# EGD1 Note:Similar to EGD1 Nascent polypeptide-associated complex subunit beta (Yarrowia lipolytica (strain CLIB 122 / E 150)) in Yarrowia lipolytica

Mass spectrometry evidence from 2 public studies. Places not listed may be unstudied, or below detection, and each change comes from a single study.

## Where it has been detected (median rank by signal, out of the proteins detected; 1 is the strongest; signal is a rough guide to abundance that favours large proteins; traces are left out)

cultured cells  #180 of 4300 (2 studies, 170 to 200)

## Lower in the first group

Yarrowia lipolytica W29 cells in a time-course culture | 29 h vs 8 h | 1.6× (n=2)
Yarrowia lipolytica W29 cells in a time-course culture | 50 h vs 8 h | 2.5× (n=3)